Title: Dog mucus proteins in the duodenum compared with the stomach

Mucus scraped from the duodenum is compared with mucus scraped from the gastric fundus of the same dogs, one from a research colony and one privately owned. The stomach lining secretes acid, pepsinogen and the gel-forming mucin MUC5AC, whereas the duodenum receives stomach contents and begins enzymatic digestion and absorption. Because scraping collects shed epithelial cells too, differences reflect both secreted proteins and the cell types lining each segment.

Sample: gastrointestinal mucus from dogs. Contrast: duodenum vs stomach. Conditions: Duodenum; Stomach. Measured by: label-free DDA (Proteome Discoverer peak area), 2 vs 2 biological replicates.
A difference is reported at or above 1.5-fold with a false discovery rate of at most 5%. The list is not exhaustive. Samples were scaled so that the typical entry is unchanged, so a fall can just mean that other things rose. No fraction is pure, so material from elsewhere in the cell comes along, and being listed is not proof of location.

Of 1428 proteins tested, 3 were higher and 89 lower in “Duodenum” than in “Stomach”.

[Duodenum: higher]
- ADA (Adenosine deaminase)	110×, 2/2 agree, q=0.03
- PEPD (Peptidase D)	33×, 2/2 agree, q=0.05
- SLC9A3R1 (Na(+)/H(+) exchange regulatory cofactor NHE-RF)	19×, 2/2 agree, q=0.05

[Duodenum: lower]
- NQO1 (NAD(P)H quinone dehydrogenase 1)	1400×, 2/2 agree, q=0.009
- CA2 (Carbonic anhydrase)	530×, 2/2 agree, q=0.01
- FABP3 (Fatty acid binding protein 3)	180×, 2/2 agree, q=0.009
- CA9 (Carbonic anhydrase)	170×, 2/2 agree, q=0.05
- TAGLN2 (Transgelin)	23×, 2/2 agree, q=0.05

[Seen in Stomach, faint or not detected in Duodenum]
- TAGLN3 (Transgelin)	2/2 replicates
- BPIFA2 (BPI fold containing family A member 2)	2/2 replicates
- ANXA10 (Annexin A10)	2/2 replicates
- S100P (S100 calcium binding protein P)	2/2 replicates
- TCN1 (Transcobalamin 1)	2/2 replicates
- BPIFB1 (BPI fold containing family B member 1)	2/2 replicates
- VSIG1 (V-set and immunoglobulin domain containing 1)	2/2 replicates
- CST6 (Cystatin E/M)	2/2 replicates
- F6USS9 (Uncharacterized protein)	2/2 replicates
- TFF2 (Trefoil factor 2)	2/2 replicates
- PSCA (Prostate stem cell antigen)	2/2 replicates
- LOC102153864 (Uncharacterized protein)	2/2 replicates
- PMP2 (Peripheral myelin protein 2)	2/2 replicates
- HYAL1 (Hyaluronidase)	2/2 replicates
- ME1 (Malic enzyme)	2/2 replicates
- SULT1C2 (Sulfotransferase)	2/2 replicates
- MLPH (Melanophilin)	2/2 replicates
- IGFBP2 (Insulin like growth factor binding protein 2)	2/2 replicates
- BCAS1 (Breast carcinoma amplified sequence 1)	2/2 replicates
- GLUL (Glutamine synthetase)	2/2 replicates
- SYTL2 (Synaptotagmin like 2)	2/2 replicates
- CWH43 (Cell wall biogenesis 43 C-terminal homolog)	2/2 replicates
- CTSE (Cathepsin E)	2/2 replicates
- VSIG2 (V-set and immunoglobulin domain containing 2)	2/2 replicates
- LOC490877 (GBD/FH3 domain-containing protein)	2/2 replicates
- SH3BGRL2 (SH3 domain binding glutamate rich protein like 2)	2/2 replicates
- STK38L (Non-specific serine/threonine protein kinase)	2/2 replicates
- MUC4 (Mucin 4, cell surface associated)	2/2 replicates
- CPQ (Carboxypeptidase Q)	2/2 replicates
- TMEM97 (Transmembrane protein 97)	2/2 replicates
- VILL (Villin like)	2/2 replicates
- CAPN9 (Calpain 9)	2/2 replicates
- HSPB1 (Canine mammary tumor)	2/2 replicates
- FER1L6 (Fer-1 like family member 6)	2/2 replicates
- EPS8L1 (EPS8 like 1)	2/2 replicates
- PIR (Pirin)	2/2 replicates
- TESC (Tescalcin)	2/2 replicates
- CYP2S1 (Cytochrome P450 family 2 subfamily S member 1)	2/2 replicates
- MUC1 (Mucin 1, cell surface associated)	2/2 replicates
- SERPINB11 (Serpin family B member 11)	2/2 replicates
- RHPN2 (Rhophilin-2)	2/2 replicates
- SLC5A5 (Solute carrier family 5 member 5)	2/2 replicates
- E2R5E9 (5-hydroxyisourate hydrolase)	2/2 replicates
- TNKS1BP1 (Tankyrase 1 binding protein 1)	2/2 replicates
- SORT1 (Sortilin)	2/2 replicates
- GALNT3 (Polypeptide N-acetylgalactosaminyltransferase)	2/2 replicates
- CENPV (Centromere protein V)	2/2 replicates
- CLDN18 (Claudin)	2/2 replicates
- ZYX (Zyxin)	2/2 replicates
- KYAT1 (Kynurenine aminotransferase 1)	2/2 replicates
- LOC100855600 (GLOBIN domain-containing protein)	2/2 replicates
- ITPRID2 (ITPR interacting domain containing 2)	2/2 replicates
- DUOX2 (Dual oxidase 2)	2/2 replicates
- ARHGEF10L (Rho guanine nucleotide exchange factor 10 like)	2/2 replicates
- E2RJB9 (J domain-containing protein)	2/2 replicates
- HS1BP3 (HCLS1 binding protein 3)	2/2 replicates
- ENSA (Endosulfine alpha)	2/2 replicates
- CRACR2A (Calcium release activated channel regulator 2A)	2/2 replicates
- CLIC2 (Chloride intracellular channel protein)	2/2 replicates
- S100A16 (Protein S100)	2/2 replicates
- DEPTOR (DEP domain containing MTOR interacting protein)	2/2 replicates
- SPTBN2 (Spectrin beta chain)	2/2 replicates
- ABLIM1 (Actin binding LIM protein 1)	2/2 replicates
- GALNT5 (Polypeptide N-acetylgalactosaminyltransferase)	2/2 replicates
- PPM1L (Protein phosphatase, Mg2+/Mn2+ dependent 1L)	2/2 replicates
- MCF2L (MCF.2 cell line derived transforming sequence like)	2/2 replicates
- DAPK2 (Death associated protein kinase 2)	2/2 replicates
- MACF1 (Microtubule actin crosslinking factor 1)	2/2 replicates
- PRUNE1 (Prune exopolyphosphatase 1)	2/2 replicates
- S100A14 (S100 calcium binding protein A14)	2/2 replicates
- SDC4 (Syndecan 4)	2/2 replicates
- LAMP2 (Lysosomal associated membrane protein 2)	2/2 replicates
- ATP9A (Phospholipid-transporting ATPase)	2/2 replicates
- EPB41 (Protein 4.1)	2/2 replicates
- BAG3 (BCL2 associated athanogene 3)	2/2 replicates
- ACSBG1 (Acyl-CoA synthetase bubblegum family member 1)	2/2 replicates
- AMPD1 (AMP deaminase)	2/2 replicates
- POSTN (Periostin)	2/2 replicates
- CLMN (Calmin)	2/2 replicates
- ST6GALNAC1 (ST6 N-acetylgalactosaminide alpha-2,6-sialyltransferase 1)	2/2 replicates
- PPP3CC (Serine/threonine-protein phosphatase)	2/2 replicates
- LMCD1 (LIM and cysteine rich domains 1)	2/2 replicates
- CYP7B1 (Cytochrome P450 family 7 subfamily B member 1)	2/2 replicates
- MINDY1 (MINDY lysine 48 deubiquitinase 1)	2/2 replicates

Gastric-lining proteins such as trefoil factor 2, carbonic anhydrases 2 and 9, NQO1, PSCA, VSIG1 and annexin A10 are much lower or not detected in duodenal mucus. Adenosine deaminase, an enzyme abundant in the upper small-intestinal epithelium, is the most increased protein. The contrast largely reflects two different epithelia rather than a response to any treatment.